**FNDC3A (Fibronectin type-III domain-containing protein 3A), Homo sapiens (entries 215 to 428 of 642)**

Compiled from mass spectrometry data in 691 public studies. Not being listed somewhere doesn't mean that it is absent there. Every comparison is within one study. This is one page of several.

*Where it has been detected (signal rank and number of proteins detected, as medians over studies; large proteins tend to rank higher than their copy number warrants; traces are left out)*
* Ramos cells — no. 2700 of 6600 (1 study)
* iPSC-derived microglia — no. 2700 of 6700 (2 studies, 1800 to 3700)
* glioblastoma cells — no. 3100 of 8700 (2 studies, 2700 to 3600)
* cardiac endothelial cells — no. 3100 of 8400 (1 study)
* microglia — no. 2900 of 7200 (1 study)
* HCT116 cells — no. 2800 of 6700 (18 studies, middle half 2500 to 3500)
* paraganglioma — no. 2000 of 3500 (1 study)
* diffuse intrinsic pontine glioma cells — no. 2000 of 3300 (1 study)
* lung microvascular endothelial cells — no. 2300 of 4600 (1 study)
* AMO-1 cells — no. 2500 of 5300 (1 study)
* AC16 cells — no. 2800 of 6500 (2 studies, 2600 to 2900)
* LM2 cells — no. 3000 of 7400 (1 study)
* 22Rv1 cells — no. 2700 of 6200 (2 studies, 2100 to 3300)
* monocyte-derived macrophages — no. 2600 of 5700 (6 studies, 1500 to 3700)
* NB4 cells — no. 2100 of 3800 (1 study)
* iPSC-derived dopaminergic neurons — no. 3200 of 8800 (1 study)
* primary hepatocytes — no. 2600 of 5400 (2 studies, 2500 to 2600)
* SEM cells — no. 3200 of 8100 (1 study)
* skin — no. 1900 of 3000 (1 study)
* MCF7-TR cells — no. 2000 of 3100 (1 study)
* DAOY cells — no. 2700 of 5900 (2 studies, 2400 to 3000)
* UM-UC-3 cells — no. 2500 of 5200 (1 study)
* Calu-3 cells (Homo sapiens with Severe acute respiratory syndrome coronavirus 2) — no. 3000 of 7400 (3 studies, 2300 to 4200)
* thoracic aorta — no. 2900 of 6800 (1 study)
* iPSC-derived midbrain dopaminergic neurons — no. 2900 of 6800 (2 studies, 1400 to 4500)
* KGN cells — no. 2300 of 4100 (1 study)
* lung — no. 3100 of 7300 (4 studies, 2000 to 4000)
* Caco-2 cells (Homo sapiens with Severe acute respiratory syndrome coronavirus 2) — no. 2900 of 6300 (2 studies, 2300 to 3500)
* osteosarcoma cells — no. 3000 of 7100 (1 study)
* dermal microvascular endothelial cells — no. 3000 of 6700 (2 studies, 1200 to 4700)
* BT40 cells — no. 2500 of 4600 (1 study)
* stem cell-derived cardiomyocyte aggregates — no. 2300 of 4000 (1 study)
* iPSC-derived cardiac cells — no. 3000 of 6800 (1 study)
* UPMD2 cells — no. 2100 of 3200 (1 study)
* Ewing sarcoma xenograft tumors (Homo sapiens with Mus musculus) — no. 2800 of 5600 (1 study)
* A549-ACE2 cells (Homo sapiens with Severe acute respiratory syndrome coronavirus 2) — no. 2900 of 6300 (1 study)
* HAP1 cells — no. 3100 of 7100 (10 studies, middle half 1800 to 3700)
* 451Lu cells — no. 2300 of 4000 (1 study)
* THP-1 macrophages — no. 2800 of 5500 (7 studies, 800 to 3500)
* U937 cells — no. 2600 of 4900 (3 studies, 2600 to 3000)
* colorectal tumor — no. 3400 of 8000 (2 studies, 3300 to 3400)
* iPSC-derived cardiomyocytes — no. 3000 of 6500 (3 studies, 2500 to 3500)
* U2OS cells — no. 3100 of 6600 (13 studies, middle half 2400 to 3800)
* SK-N-BE(2) cells — no. 3000 of 6600 (2 studies, 2400 to 3700)
* induced neurons — no. 3300 of 7600 (3 studies, 2800 to 4200)
* A375 cells — no. 3000 of 6100 (7 studies, 1900 to 5300)
* cultured cancer cells — no. 3500 of 8300 (1 study)
* 143B cells — no. 2600 of 4500 (1 study)
* coronary artery smooth muscle cells — no. 2300 of 3600 (2 studies, 2200 to 2400)
* MIA PaCa-2 cells — no. 3200 of 6800 (5 studies, 280 to 4500)
* dermal lymphatic endothelial cells — no. 2600 of 4600 (1 study)
* head and neck squamous cell carcinoma tumor — no. 3700 of 9200 (1 study)
* skin-derived mast cells — no. 2500 of 4100 (1 study)
* T2 cells — no. 2700 of 4700 (1 study)
* A549-ACE2 cells — no. 3100 of 6300 (1 study)
* colon organoids — no. 2900 of 5400 (2 studies, 2000 to 3700)
* induced hepatocytes — no. 3000 of 5900 (1 study)
* prostate cancer organoids — no. 3300 of 7100 (1 study)
* HMC3 cells — no. 3500 of 8100 (2 studies, 3100 to 3900)
* double-positive cells — no. 3000 of 5800 (1 study)
* dentate gyrus — no. 2700 of 4900 (1 study)
* T24 cells — no. 3400 of 7700 (2 studies, 2900 to 4000)
* urinary bladder — no. 2600 of 4600 (1 study)
* SKOV3-IP1 cells — no. 3100 of 6300 (1 study)
* cortical organoids — no. 2800 of 4900 (3 studies, 1900 to 3900)
* OMM2.3 cells — no. 2300 of 3300 (1 study)
* Tig120 fibroblasts — no. 2300 of 3500 (1 study)
* MCF10A cells — no. 3400 of 7200 (5 studies, 1400 to 4200)
* KMS-34 cells — no. 2700 of 4700 (1 study)
* ERα-CALUX cells — no. 2700 of 4700 (1 study)
* T-REx-293 cells — no. 3300 of 7100 (2 studies, 2300 to 4400)
* cancer-associated fibroblasts — no. 3300 of 6700 (2 studies, 2700 to 3800)
* OCI-AML2 cells — no. 2600 of 4400 (1 study)
* MM.1S cells — no. 3300 of 6800 (2 studies, 3100 to 3500)
* HLE-B3 cells — no. 2700 of 4600 (1 study)
* A1847 cells — no. 2600 of 4400 (1 study)
* HBEC3-KT cells — no. 2700 of 4600 (1 study)
* MDA-MB-231 cells — no. 3100 of 6200 (14 studies, middle half 2700 to 3600)
* HEK293T cells — no. 3200 of 6400 (25 studies, middle half 2400 to 3700)
* endothelial colony forming cells — no. 3700 of 8300 (1 study)
* A549 cells — no. 3400 of 7300 (18 studies, middle half 2800 to 4200)
* cardiac organoids — no. 2400 of 3700 (1 study)
* ovarian tumor — no. 3400 of 7300 (3 studies, 2600 to 4800)
* SH-SY5Y cells — no. 3600 of 8000 (10 studies, middle half 3000 to 3900)
* HEK293 cells — no. 3400 of 7100 (30 studies, middle half 2400 to 3900)
* MOLM-13 cells — no. 3300 of 6600 (2 studies, 2600 to 4000)
* jejunal enterocytes — no. 3200 of 6200 (1 study)
* NBL-S cells — no. 2600 of 3900 (1 study)
* prefrontal cortex — no. 3800 of 8500 (1 study)
* mature monocyte-derived dendritic cells (Homo sapiens with human herpesvirus 2) — no. 2600 of 3800 (1 study)
* SK-N-SH cells (Homo sapiens with Severe acute respiratory syndrome coronavirus 2) — no. 2800 of 4600 (1 study)
* lung adenocarcinoma cells — no. 3500 of 7100 (2 studies, 3100 to 3800)
* MCF7 cells — no. 3600 of 7600 (9 studies, middle half 2900 to 4600)
* AML cells — no. 3100 of 5700 (3 studies, 2600 to 3600)
* Calu-3 cells — no. 3600 of 7400 (2 studies, 2700 to 4500)
* coronary artery endothelial cells — no. 2900 of 4800 (1 study)
* hepatocyte spheroids — no. 2500 of 3700 (1 study)
* Panc 10.05 cells — no. 3100 of 5500 (1 study)
* SK-MEL-239 cells — no. 2900 of 4700 (1 study)
* kidney tubulointerstitium — no. 3500 of 6800 (1 study)
* CuFi-5 cells — no. 2500 of 3700 (1 study)
* pancreatic cancer cells — no. 3200 of 5900 (2 studies, 1200 to 5300)
* LP-1 cells — no. 3800 of 8100 (1 study)
* SK-MEL-147 cells — no. 3800 of 8000 (1 study)
* kidney organoids — no. 2700 of 4200 (1 study)
* iPSC-derived neurons — no. 3700 of 7500 (4 studies, 2500 to 4200)
* neurons — no. 3200 of 5800 (1 study)
* HPNE cells — no. 3000 of 4900 (1 study)
* patient-derived tumoroids — no. 3500 of 6600 (1 study)
* differentiated neural progenitor cells — no. 3300 of 5900 (1 study)
* HMy2.C1R cells — no. 3800 of 7700 (1 study)
* liver metastasis — no. 3600 of 7000 (1 study)
* esophagus — no. 3300 of 6000 (1 study)
* HepAD38 cells — no. 2800 of 4400 (1 study)
* Hep3B2.1-7 cells — no. 3500 of 6600 (1 study)
* MNT-1 cells — no. 3300 of 5800 (2 studies, 2000 to 4500)
* enteroids — no. 3400 of 6300 (1 study)
* DLD-1 cells — no. 3000 of 4600 (5 studies, 1300 to 3700)
* medulloblastoma — no. 3800 of 7700 (2 studies, 2800 to 4800)
* low-grade serous ovarian carcinoma cell lines — no. 3200 of 5500 (1 study)
* breast — no. 3400 of 5900 (1 study)
* keratinocytes — no. 3000 of 4600 (2 studies, 2900 to 3000)
* THP-1 cells — no. 3400 of 6100 (8 studies, middle half 1800 to 3900)
* granulosa cells — no. 3200 of 5200 (2 studies, 2900 to 3400)
* U251 cells — no. 3600 of 6600 (2 studies, 3300 to 3900)
* cervical squamous cell carcinoma cells — no. 3500 of 6300 (1 study)
* HaCaT cells — no. 4100 of 8400 (3 studies, 2100 to 5200)
* OECM-1 cells — no. 3600 of 6700 (1 study)
* kidney — no. 3300 of 5400 (2 studies, 3000 to 3500)
* colon — no. 3000 of 4600 (4 studies, 2200 to 3200)
* NCI-H292 cells — no. 3400 of 6000 (1 study)
* PSN1 cells — no. 4200 of 8900 (1 study)
* high-grade glioma — no. 3000 of 4600 (1 study)
* exocrine pancreas parenchyma — no. 3400 of 5900 (1 study)
* cancer cell lines — no. 3700 of 6900 (2 studies, 3700 to 3800)
* H441 cells — no. 3900 of 7600 (3 studies, 1800 to 4300)
* SW480 cells — no. 3800 of 6900 (7 studies, 2700 to 4300)
* HL-60 cells — no. 3500 of 5900 (1 study)
* MelJuSo cells — no. 3700 of 6700 (1 study)
* K562 cells — no. 3900 of 7500 (9 studies, middle half 2900 to 4900)
* Mast97 cells — no. 4300 of 8700 (1 study)
* luminal progenitor cells — no. 3500 of 5800 (1 study)
* Capan-2 cells — no. 3200 of 4900 (1 study)
* Huh1 cells — no. 3500 of 5900 (2 studies, 2400 to 4600)
* GAMG cells — no. 3800 of 7000 (2 studies, 2900 to 4800)
* T47D cells — no. 3800 of 6900 (1 study)
* blood neutrophils — no. 3300 of 5000 (1 study)
* A549 cells (Homo sapiens with Influenza B virus) — no. 3400 of 5300 (1 study)
* MDA-MB-468 cells — no. 4400 of 8800 (2 studies)
* CD4+ T cells — no. 4100 of 7700 (2 studies, 3400 to 4900)
* HPAF-II cells — no. 3300 of 4900 (1 study)
* SUM159PT cells — no. 3700 of 6000 (4 studies, 2200 to 3800)
* cultured adipocytes — no. 3700 of 6000 (1 study)
* prostate cancer cells — no. 4700 of 9600 (1 study)
* LNCaP AI cells — no. 3900 of 6700 (1 study)
* SK-N-BE(2) cells (Homo sapiens with Human alphaherpesvirus 3) — no. 3600 of 5600 (1 study)
* MV4-11 cells — no. 4400 of 8400 (2 studies, 4100 to 4600)
* NB1 cells — no. 4400 of 8300 (2 studies, 4200 to 4500)
* hippocampal graft (Homo sapiens with Mus musculus) — no. 4200 of 7600 (1 study)
* H4 cells — no. 3400 of 5100 (1 study)
* colon goblet cells — no. 4000 of 6800 (1 study)
* anterior lens capsule — no. 3600 of 5500 (1 study)
* A431 cells — no. 4400 of 8000 (2 studies, 3900 to 4900)
* HEK293 Flp-In cells — no. 4500 of 8400 (1 study)
* iPSC-derived myoblasts — no. 3700 of 5700 (1 study)
* melanoma — no. 4200 of 7400 (2 studies, 3400 to 5000)
* OPM-2 cells — no. 4400 of 8100 (1 study)
* KM12SM cells — no. 4000 of 6700 (1 study)
* MEG-01 cells — no. 4200 of 7300 (2 studies, 3800 to 4700)
* VL-17A cells — no. 3900 of 6100 (1 study)
* U-87 MG cells — no. 4400 of 7900 (2 studies, 3300 to 5500)
* A549 cells (Homo sapiens with Simian adenovirus Y25 with Severe acute respiratory syndrome coronavirus 2) — no. 4000 of 6400 (1 study)
* jejunal mucosa — no. 4000 of 6400 (1 study)
* OVCAR-3 cells — no. 4700 of 8700 (2 studies, 3600 to 5700)
* BLM cells — no. 4400 of 7700 (1 study)
* Jurkat cells — no. 4500 of 8100 (4 studies, 3200 to 5400)
* EBC-1 cells — no. 4200 of 7100 (1 study)
* pancreatic stroma — no. 3700 of 5300 (1 study)
* CD34+ hematopoietic stem/progenitor cells — no. 4200 of 7000 (1 study)
* induced pluripotent stem cells — no. 4500 of 7800 (9 studies, middle half 4300 to 4700)
* white matter — no. 4300 of 6900 (1 study)
* HEL cells — no. 3800 of 5500 (1 study)
* VCaP cells — no. 4400 of 7100 (1 study)
* PL-21 cells — no. 4000 of 5700 (1 study)
* organotypic epidermis — no. 4300 of 6700 (1 study)
* OV81.2 cells — no. 4400 of 7200 (1 study)
* SNU-423 cells — no. 4300 of 6600 (1 study)
* medulloblastoma tumor — no. 4900 of 8300 (1 study)
* HEL92.1.7 cells — no. 4100 of 5800 (1 study)
* PC-3 cells — no. 4700 of 7500 (4 studies, 2700 to 4900)
* LPS141 cells — no. 4900 of 8200 (1 study)
* PANC-1 cells — no. 4800 of 7800 (3 studies, 4000 to 5000)
* NCI-H2030 cells — no. 4300 of 6200 (1 study)
* NCI-H660 cells — no. 5300 of 9500 (1 study)
* MAST109 cells — no. 5100 of 8700 (1 study)
* Ewing sarcoma cells — no. 4700 of 7300 (1 study)
* TEX cells — no. 4500 of 6800 (1 study)
* transplanted colon organoids — no. 4600 of 6700 (1 study)
* T-ALL cells — no. 4800 of 7500 (1 study)
* SK-MEL-2 cells — no. 5000 of 8000 (1 study)
* breast tumor — no. 4600 of 6700 (1 study)
* skin tumor — no. 4500 of 6500 (1 study)
* leukemic stem/progenitor cells — no. 5000 of 7800 (1 study)
* trophectoderm-like cells — no. 5300 of 8600 (1 study)
* MD55A3 cells — no. 5100 of 7700 (1 study)
* KCNR cells — no. 5500 of 8700 (1 study)
* IMR-90 cells — no. 5200 of 7500 (1 study)
* mobilized peripheral blood CD34+ cells — no. 5700 of 8300 (1 study)
* lymphoma cell lines — no. 6300 of 9100 (1 study)

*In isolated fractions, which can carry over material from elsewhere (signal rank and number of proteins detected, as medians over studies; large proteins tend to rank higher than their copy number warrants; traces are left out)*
* fibroblasts, organelles (Homo sapiens with Murine respirovirus) — no. 420 of 6700 (1 study)
* HEK293T cells, REEP5-positive ER membrane vesicles — no. 340 of 3700 (1 study)
* fibroblasts, nucleus (Homo sapiens with Murine respirovirus) — no. 520 of 6600 (1 study)
* fibroblasts, organelles — no. 540 of 6700 (1 study)
* HEK293T cells, SEC61b-positive ER membrane vesicles — no. 280 of 1700 (1 study)